Complement factor H (cfh), Danio rerio [A0A0R4INN0]

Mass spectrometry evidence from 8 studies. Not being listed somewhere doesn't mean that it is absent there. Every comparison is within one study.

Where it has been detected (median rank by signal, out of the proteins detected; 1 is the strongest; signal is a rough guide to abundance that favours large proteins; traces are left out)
atrium — rank 390 of 5300 (1 study)
liver — rank 160 of 700 (1 study)
ventricle — rank 660 of 5000 (1 study)
sperm — rank 740 of 4700 (1 study)
eye — rank 760 of 2700 (1 study)
heart atrium — rank 420 of 830 (1 study)
gastrointestinal tract — rank 1200 of 1700 (1 study)
larval trunk — rank 4000 of 5700 (1 study)

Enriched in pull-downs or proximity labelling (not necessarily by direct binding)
AHA-labeled (12 h, night) vs unlabeled control, in BONCAT (DBCO-agarose click) pull-downs from whole zebrafish larvae: quantified only in AHA night (n=3)